Title: Glt28d2 (N-acetylglucosaminyldiphosphodolichol N-acetylglucosaminyltransferase), Mus musculus

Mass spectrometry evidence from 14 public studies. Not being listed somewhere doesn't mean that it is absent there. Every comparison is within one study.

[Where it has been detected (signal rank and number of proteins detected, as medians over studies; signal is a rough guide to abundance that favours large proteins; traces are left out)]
  calvaria [#1300 of 4600 (1 study)]
  pelvis [#2500 of 6100 (1 study)]
  kidney tubules [#2800 of 6600 (1 study)]
  pancreas [#3700 of 7900 (1 study)]
  heart [#3000 of 4900 (1 study)]
  stomach [#3900 of 7700 (1 study)]
  glomeruli [#4500 of 9700 (1 study)]
  femur [#3800 of 6200 (1 study)]
  glomerulus [#4300 of 7400 (2 studies, 3400 to 5100)]
  liver [#4300 of 7300 (2 studies, 2800 to 5800)]
  kidney [#4900 of 9200 (2 studies, 3700 to 6200)]
  kidney glomerulus [#5000 of 8800 (1 study)]
  brain endothelial cells [#4700 of 7200 (1 study)]
  fibroblasts [#5000 of 7900 (1 study)]
  brain [#6900 of 11000 (1 study)]

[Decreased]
  old (24 months) vs young (3 months) [whole lung of C57BL/6 mice]: quantified only in young (n=4)